## Organic acids in Streptococcus mutans UA159 cells grown in BHI

Wild-type Streptococcus mutans UA159 was grown in brain heart infusion broth to mid-exponential phase, then harvested by fast filtration without any peroxide treatment. A targeted LC-MS/MS panel measured glycolytic and tricarboxylic acid cycle organic acids. S. mutans ferments sugars mainly to lactic acid, and it lacks a complete TCA cycle.

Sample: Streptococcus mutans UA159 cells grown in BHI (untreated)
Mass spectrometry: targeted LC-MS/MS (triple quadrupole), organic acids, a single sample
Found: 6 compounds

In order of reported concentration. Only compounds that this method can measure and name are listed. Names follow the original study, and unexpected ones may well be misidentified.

Lactic acid
Pyruvic acid
Succinic acid
Citric acid
2-Oxoglutaric acid
Fumaric acid

Lactic acid dominates the panel, with its precursor pyruvic acid a distant second. This matches the homolactic fermentation that makes S. mutans acidogenic. TCA-related acids such as succinate, citrate, 2-oxoglutarate and fumarate are present only at low levels.